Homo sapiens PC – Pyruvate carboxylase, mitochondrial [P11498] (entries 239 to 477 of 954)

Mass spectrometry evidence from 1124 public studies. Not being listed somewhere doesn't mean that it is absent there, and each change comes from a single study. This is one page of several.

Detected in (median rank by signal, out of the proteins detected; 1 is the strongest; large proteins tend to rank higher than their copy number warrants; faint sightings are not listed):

  MOLT-4 cells: rank 1200 of 5600 (2 studies, 520 to 1900)
  skin organoid epidermis: rank 1300 of 7100 (1 study)
  Calu-3 cells: rank 1400 of 7400 (2 studies, 950 to 1800)
  SK-N-SH cells (Homo sapiens with Japanese encephalitis virus): rank 910 of 3200 (1 study)
  myotubes: rank 810 of 2500 (3 studies, 690 to 1500)
  KCNR cells: rank 1500 of 8700 (1 study)
  thyroid: rank 710 of 1900 (1 study)
  adipose tissue mast cells: rank 880 of 3000 (1 study)
  mesenchymal stem cells: rank 1300 of 6300 (3 studies, 1200 to 1400)
  ReN-derived astrocytes: rank 780 of 2300 (1 study)
  midbrain organoids: rank 1300 of 6300 (1 study)
  neuroepithelial stem cells: rank 940 of 3200 (1 study)
  pancreatic stellate cells: rank 1100 of 4200 (1 study)
  SK-MEL-2 cells: rank 1300 of 6600 (1 study)
  A549 cells: rank 1300 of 6300 (27 studies, middle half 950 to 1700)
  intestine: rank 840 of 2600 (1 study)
  glomeruli: rank 1000 of 4000 (2 studies, 960 to 1100)
  Calu-3 cells (Homo sapiens with Severe acute respiratory syndrome coronavirus 2): rank 1400 of 7400 (4 studies, 1000 to 1800)
  pancreatic neuroendocrine neoplasm: rank 1400 of 7000 (1 study)
  monocyte-derived mature dendritic cells: rank 1000 of 3900 (1 study)
  Hs 578T cells: rank 1200 of 5600 (2 studies, 860 to 1600)
  hCMEC/D3 cells: rank 1200 of 5500 (2 studies, 240 to 2200)
  PeTa cells: rank 1000 of 3700 (1 study)
  giant cell tumor of bone cells: rank 1400 of 7000 (1 study)
  breast tumor: rank 1100 of 4400 (6 studies, 290 to 1900)
  22Rv1 cells: rank 1200 of 5100 (8 studies, middle half 1000 to 1700)
  RD cells: rank 1500 of 7700 (2 studies, 670 to 2300)
  U-87 MG cells: rank 1200 of 5200 (4 studies, 750 to 2200)
  SF188 cells: rank 890 of 2800 (1 study)
  medulloblastoma tumor: rank 1500 of 8300 (1 study)
  pluripotent stem cell-derived neurons: rank 1100 of 4100 (1 study)
  prostate cancer cells: rank 1200 of 4500 (4 studies, 410 to 4500)
  BxPC-3 cells: rank 990 of 3300 (3 studies, 990 to 1100)
  SH-SY5Y cells: rank 1500 of 7100 (15 studies, middle half 1000 to 1900)
  oral squamous cell carcinoma tissue: rank 710 of 1700 (1 study)
  293T cells: rank 1300 of 5400 (2 studies, 430 to 2100)
  H1792 cells: rank 930 of 2900 (1 study)
  gastric cancer cell lines: rank 1500 of 7500 (1 study)
  LGG275 astrocytoma cells: rank 1300 of 5300 (1 study)
  iPSC-derived cardiac cells: rank 1400 of 6800 (1 study)
  epithelial cells: rank 930 of 2900 (1 study)
  lentoid bodies: rank 1600 of 8700 (1 study)
  vertebra bone marrow: rank 1300 of 5400 (1 study)
  high-grade glioma: rank 1000 of 3500 (2 studies, 710 to 1400)
  K029A cells: rank 1400 of 6600 (1 study)
  1BR3-hTERT cells: rank 1500 of 7400 (1 study)
  Caco-2 cells: rank 1200 of 4900 (6 studies, 590 to 2200)
  IMR-32 cells: rank 990 of 3200 (1 study)
  VM-Cub-1 cells: rank 860 of 2400 (1 study)
  KBM-7 cells: rank 1500 of 7500 (1 study)
  CHME3 cells: rank 1100 of 3800 (1 study)
  bone marrow stromal cells: rank 940 of 2800 (2 studies, 630 to 1300)
  iPSC-derived neuronal cells: rank 1600 of 7600 (1 study)
  limbal epithelial stem cells: rank 1100 of 4100 (1 study)
  iPSC-derived astrocytes (Homo sapiens with JC polyomavirus): rank 1600 of 7600 (1 study)
  A673 cells: rank 1400 of 5900 (2 studies)
  bone marrow reticulocytes: rank 750 of 1700 (1 study)
  granulosa cells: rank 1100 of 4000 (4 studies, 480 to 2700)
  microglia: rank 1500 of 7200 (1 study)
  HCT-15 cells: rank 1300 of 5400 (1 study)
  intestinal organoid monolayers (Homo sapiens with microbial community): rank 1400 of 6300 (1 study)
  jejunal mucosa: rank 1500 of 6400 (1 study)
  HFFF2 cells (Homo sapiens with Human betaherpesvirus 5): rank 1500 of 6800 (1 study)
  astrocytes: rank 1200 of 4000 (2 studies, 1000 to 1300)
  CuFi-5 cells: rank 1100 of 3700 (1 study)
  jejunal enteroids: rank 1500 of 6700 (1 study)
  pancreatic islets: rank 1400 of 5800 (2 studies, 1000 to 1800)
  dental pulp stem cells: rank 1200 of 4400 (1 study)
  THP-1 macrophages: rank 1300 of 4800 (7 studies, 530 to 3100)
  induced neurons: rank 1500 of 6700 (4 studies, 1300 to 2200)
  RERF-LC-KJ cells: rank 1100 of 3300 (1 study)
  cultured cancer cells: rank 1700 of 8300 (1 study)
  H292 cells: rank 770 of 1700 (1 study)
  meninges: rank 1000 of 2800 (2 studies, 880 to 1100)
  CaOV3 cells: rank 1400 of 5000 (1 study)
  H441 cells: rank 1700 of 7600 (3 studies, 880 to 1800)
  iPSC-derived retinal pigment epithelium: rank 1700 of 7600 (1 study)
  451Lu cells: rank 1200 of 4000 (1 study)
  BT-474 cells: rank 1500 of 5800 (4 studies, 740 to 2400)
  bone marrow mesenchymal progenitor cells: rank 1100 of 3500 (1 study)
  Ewing sarcoma xenograft tumors (Homo sapiens with Mus musculus): rank 1400 of 5600 (1 study)
  Huh-7 Lunet cells: rank 1000 of 2700 (1 study)
  epidermis: rank 830 of 1900 (1 study)
  sonicate fluid: rank 1000 of 2700 (1 study)
  HFF-1 cells (Homo sapiens with Human betaherpesvirus 5): rank 1400 of 5100 (1 study)
  WaGa cells (Homo sapiens with Merkel cell polyomavirus): rank 1300 of 4200 (1 study)
  Mast97 cells: rank 1800 of 8700 (1 study)
  anterior lens capsule: rank 1400 of 5500 (1 study)
  SK-OV-3 cells: rank 1300 of 4400 (4 studies, 510 to 1900)
  nasal epithelium ALI culture (Homo sapiens with Severe acute respiratory syndrome coronavirus 2): rank 1300 of 4300 (1 study)
  osteosarcoma cells: rank 1700 of 7100 (1 study)
  trigeminal ganglion: rank 950 of 2300 (1 study)
  A375 cells: rank 1500 of 6000 (12 studies, middle half 920 to 2000)
  germinal vesicle oocytes: rank 1500 of 6000 (1 study)
  left atrium: rank 1400 of 5300 (1 study)
  kidney organoids: rank 1300 of 4200 (1 study)
  OMM2.3 cells: rank 1200 of 3300 (1 study)
  OE33 cells: rank 1400 of 4600 (2 studies, 420 to 2300)
  pelvis bone marrow: rank 1500 of 5500 (1 study)
  KURAMOCHI cells: rank 1400 of 5100 (1 study)
  HEK293T cells (Homo sapiens with Severe acute respiratory syndrome coronavirus 2): rank 1500 of 5200 (1 study)
  HSC-6 cells: rank 1200 of 3200 (1 study)
  pelvis: rank 1500 of 5400 (1 study)
  HMC3 cells: rank 1800 of 8100 (2 studies, 1600 to 2100)
  glioma stem cells: rank 1700 of 7000 (3 studies, 1300 to 2100)
  glioblastoma stem cells: rank 1100 of 2900 (2 studies, 700 to 1500)
  diffuse intrinsic pontine glioma cells: rank 1200 of 3300 (1 study)
  SK-N-BE(2)-C cells: rank 1400 of 4700 (1 study)
  Merkel cell carcinoma xenograft tumor (Homo sapiens with Mus musculus): rank 2100 of 11000 (1 study)
  LX-2 cells: rank 1800 of 7300 (2 studies, 1000 to 2500)
  ileal surface epithelium: rank 670 of 1100 (1 study)
  cerebral organoids: rank 1600 of 6100 (7 studies, 1300 to 3300)
  nasal epithelium ALI culture: rank 1400 of 4300 (1 study)
  SW480 and SW620 cells: rank 1300 of 3700 (1 study)
  oral squamous cell carcinoma: rank 1400 of 4600 (1 study)
  iPSC-derived neurons: rank 1700 of 6800 (6 studies, 720 to 3200)
  MRC-5 cells (Homo sapiens with Simian adenovirus Y25 with Severe acute respiratory syndrome coronavirus 2): rank 1600 of 5900 (1 study)
  NCI-H1568 cells: rank 1800 of 7200 (1 study)
  SK-N-SH cells (Homo sapiens with Severe acute respiratory syndrome coronavirus 2): rank 1400 of 4600 (1 study)
  QBI-293 cells: rank 1800 of 7000 (1 study)
  ovarian clear cell carcinoma cells: rank 1700 of 6100 (1 study)
  neural stem cells: rank 2000 of 8400 (2 studies, 1800 to 2100)
  U251 cells: rank 1600 of 5400 (3 studies, 1500 to 1600)
  SCC13 cells: rank 1400 of 4400 (1 study)
  LNCaP AI cells: rank 1800 of 6700 (1 study)
  iPSC-derived podocytes: rank 1300 of 3400 (1 study)
  OVCAR-3 cells: rank 2000 of 8700 (2 studies, 1100 to 3000)
  MD55A3 cells: rank 1900 of 7700 (1 study)
  2-cell embryo: rank 1700 of 6100 (1 study)
  tumor pericytes: rank 1700 of 5600 (1 study)
  SET-2 cells: rank 1700 of 5900 (1 study)
  temporal artery: rank 1400 of 4200 (1 study)
  A431 cells: rank 2000 of 7900 (3 studies, 940 to 3300)
  SCC61 cells: rank 1300 of 3300 (1 study)
  LM2 cells: rank 1900 of 7400 (1 study)
  MRC-5 cells: rank 1700 of 5900 (1 study)
  ascending colon: rank 1100 of 2300 (1 study)
  lung adenocarcinoma cells: rank 1900 of 7100 (2 studies, 660 to 3200)
  cytotrophoblast progenitor cells: rank 1200 of 2900 (1 study)
  SW480 cells: rank 2000 of 7900 (5 studies, 690 to 2900)
  NCI-H2030 cells: rank 1700 of 5600 (2 studies, 1200 to 2200)
  PC-3 cells: rank 1800 of 6400 (9 studies, middle half 1600 to 2300)
  HEL92.1.7 cells: rank 1800 of 5800 (1 study)
  trophoblast stem cells: rank 1700 of 5200 (2 studies, 1500 to 1800)
  UPMM3 cells: rank 1300 of 3200 (1 study)
  embryonic stem cells: rank 2000 of 7100 (6 studies, 1300 to 3900)
  pancreas: rank 1600 of 4500 (5 studies, 1200 to 2400)
  skin: rank 1400 of 3700 (7 studies, 64 to 2700)
  H1975 cells: rank 1300 of 3000 (1 study)
  prostate tumor xenograft: rank 910 of 1500 (1 study)
  A549 cells (Homo sapiens with Severe acute respiratory syndrome coronavirus 2): rank 1500 of 4100 (4 studies, 1000 to 1700)
  iPSC-derived cortical neurons: rank 1700 of 5500 (2 studies, 550 to 2900)
  143B cells: rank 1600 of 4500 (1 study)
  fibroblasts (Homo sapiens with Murine respirovirus): rank 2000 of 7300 (1 study)
  HCC1937 cells: rank 1500 of 4100 (1 study)
  lung tumor: rank 1600 of 4700 (5 studies, 860 to 2600)
  terminal ileum: rank 920 of 1500 (1 study)
  pancreatic tumor: rank 2100 of 8200 (2 studies, 1800 to 2500)
  tumor: rank 1900 of 6200 (1 study)
  fibroblasts: rank 1900 of 6800 (5 studies, 980 to 3000)
  cholangiocytes: rank 2100 of 7500 (1 study)
  NCI-H1650 cells: rank 1400 of 3300 (1 study)
  renal proximal tubular epithelial cells: rank 2100 of 7500 (1 study)
  soleus muscle: rank 1600 of 4700 (2 studies, 870 to 2400)
  iPSC-derived cardioids: rank 1600 of 4600 (1 study)
  skull: rank 1600 of 4200 (2 studies, 1400 to 1800)
  iPSC-derived dopaminergic neurons: rank 2300 of 8800 (1 study)
  HT-29 cells: rank 2100 of 7500 (5 studies, 580 to 2700)
  MM6 cells: rank 1900 of 5900 (1 study)
  H9 embryonic stem cells: rank 1700 of 4600 (1 study)
  UT-7 cells: rank 1900 of 5900 (1 study)
  MOLM-13 cells: rank 1900 of 5800 (3 studies, 1800 to 2800)
  LPS141 cells: rank 2000 of 6600 (1 study)
  DKFZ-BT66 cells: rank 1900 of 5700 (1 study)
  KARPAS-45 cells: rank 1400 of 3400 (1 study)
  GP2d cells: rank 1900 of 6200 (1 study)
  A375R cells: rank 1900 of 5600 (1 study)
  mesangial cells: rank 2100 of 6800 (1 study)
  OMM2.5 cells: rank 1400 of 3400 (1 study)
  ileum: rank 1500 of 3500 (1 study)
  DAOY cells: rank 1900 of 5900 (2 studies, 1500 to 2300)
  WM-266-4 cells: rank 1200 of 2500 (1 study)
  dorsolateral prefrontal cortex: rank 1300 of 2800 (1 study)
  TEX cells: rank 2100 of 6800 (1 study)
  stem cell-derived cerebral organoids: rank 1900 of 5600 (1 study)
  left ventricle myocardium: rank 1300 of 2800 (1 study)
  EGI-1 cells: rank 1900 of 5800 (1 study)
  MIA PaCa-2 cells: rank 2000 of 6100 (8 studies, middle half 1600 to 2400)
  induced pluripotent stem cells: rank 2200 of 7700 (14 studies, middle half 1900 to 2800)
  patient-derived tumoroids: rank 2100 of 6600 (1 study)
  NB1 cells: rank 2300 of 8300 (2 studies, 1300 to 3300)
  myoblasts: rank 1100 of 2000 (1 study)
  Caco-2 cells (Homo sapiens with Severe acute respiratory syndrome coronavirus 2): rank 1800 of 5100 (4 studies, 440 to 2700)
  Mono-Mac-6 cells: rank 2000 of 6000 (1 study)
  iPSC-derived endothelial cells: rank 2100 of 6700 (1 study)
  EBC-1 cells: rank 2200 of 7100 (1 study)
  Kasumi-1 cells: rank 1700 of 4500 (3 studies, 1700 to 2100)
  colon organoids: rank 1900 of 5400 (2 studies, 310 to 3500)
  medulla oblongata: rank 1400 of 2900 (1 study)
  H460 cells: rank 1800 of 4800 (2 studies, 1700 to 1900)
  OV231 cells: rank 2200 of 7200 (1 study)
  placental villi (Homo sapiens with Zika virus): rank 1500 of 3200 (1 study)
  prostate cancer organoids: rank 2200 of 7100 (1 study)
  K562 cells: rank 2100 of 6100 (21 studies, middle half 1500 to 2600)
  renal proximal tubular epithelial cells (Homo sapiens with BK polyomavirus): rank 2300 of 7500 (1 study)
  T24 cells: rank 2000 of 5700 (3 studies, 1900 to 2600)
  OV81.2 cells: rank 2300 of 7200 (1 study)
  A549-ACE2 cells: rank 2000 of 5700 (3 studies, 670 to 2400)
  right atrium: rank 2000 of 5200 (2 studies, 1900 to 2000)
  Hs 766T cells: rank 1400 of 2700 (1 study)
  ovarian carcinoma: rank 1800 of 4400 (1 study)
  UPMM2 cells: rank 1500 of 3000 (1 study)
  A549-ACE2 cells (Homo sapiens with Severe acute respiratory syndrome-related coronavirus): rank 2100 of 5700 (1 study)
  HT-1080 cells: rank 2200 of 6200 (4 studies, 1800 to 3300)
  HEK293 cells: rank 2200 of 6600 (39 studies, middle half 1600 to 2900)
  lung: rank 2300 of 7300 (4 studies, 1200 to 4000)
  RS4;11 cells: rank 2100 of 5800 (1 study)
  SW620 cells: rank 2200 of 6500 (5 studies, 1600 to 2700)
  placenta: rank 1300 of 2100 (2 studies, 890 to 1600)
  occipital artery: rank 1800 of 4200 (1 study)
  LS174T cells: rank 1900 of 4700 (2 studies, 1600 to 2200)
  HK-2 cells: rank 1900 of 4600 (2 studies, 940 to 2800)
  HGEK-16 gingival keratinocytes (Homo sapiens with Aggregatibacter aphrophilus): rank 1600 of 3300 (1 study)
  OPM-2 cells: rank 2500 of 8100 (1 study)
  U2OS cells: rank 2300 of 6500 (14 studies, middle half 1600 to 2400)
  placental villi: rank 1600 of 3200 (1 study)
  Jurkat cells: rank 2300 of 6500 (15 studies, middle half 2000 to 2700)
  kidney tubular epithelial cells: rank 2700 of 9200 (1 study)
  A549-ACE2 cells (Homo sapiens with Severe acute respiratory syndrome coronavirus 2): rank 2100 of 5700 (3 studies, 720 to 2400)
  MEG-01 cells: rank 2400 of 7300 (2 studies, 2200 to 2600)
  Flp-In T-REx 293 cells: rank 2600 of 8300 (1 study)
  HGEK-16 gingival keratinocytes: rank 1600 of 3100 (1 study)
  SQ20B cells: rank 1600 of 3200 (1 study)
  MO3.13 cells: rank 1300 of 2000 (3 studies, 980 to 1300)
  MelJuSo cells: rank 2300 of 6700 (1 study)
  foreskin fibroblasts: rank 2400 of 7200 (1 study)
  ACH-3P cells: rank 1500 of 2600 (1 study)
  SK-MEL-147 cells: rank 2600 of 8000 (1 study)
  GSC456 glioblastoma stem cells: rank 2400 of 7000 (1 study)